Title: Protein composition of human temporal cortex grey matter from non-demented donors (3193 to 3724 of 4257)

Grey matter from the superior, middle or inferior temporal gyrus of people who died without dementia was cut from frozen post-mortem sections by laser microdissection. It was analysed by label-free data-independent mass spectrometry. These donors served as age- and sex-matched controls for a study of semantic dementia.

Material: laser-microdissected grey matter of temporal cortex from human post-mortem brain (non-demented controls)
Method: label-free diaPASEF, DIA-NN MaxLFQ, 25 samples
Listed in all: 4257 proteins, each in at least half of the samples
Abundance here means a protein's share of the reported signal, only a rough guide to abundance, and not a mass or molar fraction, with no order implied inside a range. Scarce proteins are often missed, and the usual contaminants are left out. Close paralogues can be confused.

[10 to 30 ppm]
AAMP; ABCA2; ABCB1; ABCD2; ABHD17B; ACE; ACIN1; ACTL6B; ADCY9; ADGRB1; ADGRB2; ADGRG1; ADGRL2; AGFG2; AGO1; AIFM3.
AK2; AKAP1; ALAD; ALDH16A1; ALDH18A1; ALDH1L2; ALPL; AMOT; AMZ2; ANKH; ANKIB1; ANP32E; ANXA3; ANXA4; APEX1; ARAP1.
ARAP2; ARFGAP3; ARHGAP12; ARL6; ARMT1; ASL; ASPHD2; ASPSCR1; ATG2A; ATL3; ATP13A2; B3GAT3; BAALC; BABAM2; BAG2; BIRC6.
BLTP3A; BORCS5; BTN2A1; C1orf198; C1QTNF4; C3orf33; CA10; CABLES1; CACHD1; CACNA1C; CACNB1; CAD; CAMK1G; CAPG; CARHSP1; CARMIL2.
CARS2; CASTOR2; CAT; CAV1; CBL; CC2D1B; CCDC136; CCDC88A; CCDC91; CCNYL1/CCNY; CCS; CCZ1B/CCZ1; CD99L2; CDC16; CDC42EP1; CDH18.
CDH20; CDH6; CDK17; CDS1; CENPV; CEP41; CHD4; CHID1; CLCN4; CLPTM1L; CLPX; CLSTN3; CMTM5; CNNM2; CNOT3; CNR1.
CNTN5; COBL; COG5; COG7; COMMD10; COMMD4; COMMD9; COQ3; CORO2A; COX15; CPNE3; CPNE4; CPNE7; CPOX; CPSF7; CRABP1.
CRBN; CRYZL1; CTBP2; CYGB; DAP3; DCX; DDX46; DECR1; DECR2; DENND11; DENND1A; DGKG; DGKI; DGUOK; DHODH; DHRS7B.
DIABLO; DIP2A; DIS3L2; DIXDC1; DMD; DNAJA4; DNAJB12; DNAJC8; DOCK1; DPP8; DRG1; DUSP23; ECSIT; EEFSEC; EGLN1; EIF1AY/EIF1AX.
EIF2B5; EIF3G; EIF3I; ELMO1; ELP2; EML2; ENAH; EPHB3; EPS15; ERC1; ERLIN1; ETHE1; EVI5L; FAM120C; FAM3C; FAM91A1.
FEN1; FERRY3; FGF12; FGFR3; FKBP5; FN1; FN3KRP; FNTA; FOLH1; FOXRED1; FRMD4A; FUBP1; FXR2; GAN; GBE1; GBF1.
GGH; GGPS1; GIGYF2; GLMN; GLS2; GNB4; GNG12; GPC5; GPR89A/GPR89B; GRAMD4; GRIK2; GRIP1; GRK5; GRM7; GUF1; HABP4.
HBG1/HBG2; HCN1; HCN2; HECTD3; HECW1; HERC1; HEXB; HIBADH; HINT2; HNRNPF; HNRNPUL1; HOMER2; HSD17B11; HSPB8; IFIT1; IFIT5.
ILK; IMPACT; INPP4B; INPPL1; ITGA1; ITGA6; ITGAM; ITGB2; ITGB5; ITIH4; ITIH5; ITPKB; KAZN; KCNA3; KCNA4; KCTD21.
KIF3B; KLHL26; LACTB; LAP3; LARP6; LDAH; LDHD; LGI4; LMTK2; LPCAT2; LPGAT1; LPP; LRBA/NBEA; LRFN1; LRFN3; LRIG1.
LRP1B; LRPAP1; LRRC8B; LSS; LTN1; LXN; LYRM4; LZIC; LZTS3; MAEA; MAGI1; MAGOH/MAGOHB; MAP2K7; MAP3K4; MAP4K2; MAPK11.
MARCHF5; MARK3; MECP2; MFN1; MICU1; MINDY1; MIOS; MPDU1; MPDZ; MRPL11; MRPL15; MRPL21; MRPL23; MRPL38; MRPL39; MRPS31.
MSI2; MTFR1L; MVK; MYG1; NAA10/NAA11; NACA; NAPEPLD; NAPRT; NCBP1; NDUFAF1; NDUFAF7; NEK9; NES; NEU3; NGLY1; NHLRC2.
NIBAN2; NID1; NID2; NIT2; NLGN4X/NLGN4Y; NLRX1; NOS1; NPC1; NRP2; NT5C1A; NT5C3A; NT5C3B; NUBPL; NUP133; NUP155; NUP214.
NUP54; NUP85; NUP98; NWD2; OCIAD2; OPALIN; OPHN1; OPLAH; OSBPL6; OSBPL9; OTUD6B; OTUD7B; PALS1; PARS2; PBDC1; PCDHGA12/PCDHGC3/PCDHGC5/….
PCK2; PCSK1; PDCD4; PDE4B; PDLIM5; PDPR; PECAM1; PELO; PEX19; PFAS; PGGT1B; PHKA1; PHLDB1; PHPT1; PI4KB; PIGT.
PIP5K1A; PLCB4; PLCH2; PLEKHO2; PNCK; PNMA2; POLR2B; PPAT; PPIP5K1; PPM1B; PPM1K; PPP2R2C; PRPF6; PRPS2; PSMB1; PSMB2.
PSMB3; PSMD10; PTDSS1; PTGR1; PTPMT1; PTPRJ; PTPRK; PUS1; PXK; PYGL; R3HDM2; RAB28; RABGAP1L; RAD50; RAE1; RALBP1.
RAPGEF1; RAPH1; RASA2; RASAL2; RB1CC1; RBM12B; RBM3; RBM39; RBM8A; RECQL; RER1; RETSAT; RILPL1; RIMS2; RP2; RPA2.
RPA3; RPL36; RPRD1A; RPS10; RPS12; RPS19; RPS25; RPS6KA3; RRBP1; RRM2B; RTN4IP1; RTN4R; RTRAF; RUFY1; SACS; SAE1.
SARNP; SCFD2; SCG2; SCN8A; SDC3; SDHC; SDSL; SEC11A; SEC11C; SEC16A; SEC63; SEPTIN10; SERAC1; SERPINF1; SESN1; SF3A1.
SF3A3; SF3B2; SGCD; SH2B1; SH2D5; SH3BGRL; SHOC2; SLC12A6/SLC12A4; SLC16A7; SLC25A40; SLC25A44; SLC29A1; SLC41A3; SLC4A3; SLC7A10; SLITRK4.
SMC3; SMU1; SNRPE; SNX18; SNX7; SPON1; SPR; SRP14; SRPRA; SRRM2; SRSF10; SRSF6; SSH3; STAT5B; STAU2; STON2.
STX16; STX5; SUPT16H; SUPV3L1; SWAP70; SYNRG; SYTL2; TAGLN; TAOK1; TARS3; TBC1D5; TBC1D7; TBCEL; TCAF1; TCF25; TECPR2.
TENM3; TESC; TEX2; TFCP2; THOC3; TIAL1; TIMM17B; TLCD4; TMCC2; TMEM126B; TMEM132B; TMEM143; TMEM178B; TMEM230; TMLHE; TMPPE.
TNFAIP8L3; TOMM34; TOP1; TOP2A/TOP2B; TPBG; TRA2A; TRAPPC12; TRAPPC2L; TRIM25; TSC1; TSC22D1; TSC22D4; TSPAN15; TTBK1; TTC19; TTYH3.
TUBGCP2; TUBGCP3; TXNDC9; TYRO3; UBAC1; UBE2H; UBE2Q1; UBE3B; UBR3; UFC1; UFSP2; ULK1; UMPS; UNC45A; UNC5A; USE1.
USP25; USP32; USP4; VAMP5; VPS13D; VPS9D1; WDR11; WDR81; XKR6; YIPF5; YME1L1; YTHDF3/YTHDF2; ZC2HC1A; ZDHHC17; ZER1; ZFR.
ZNF365; ZSCAN18; ZYG11B; ZZEF1.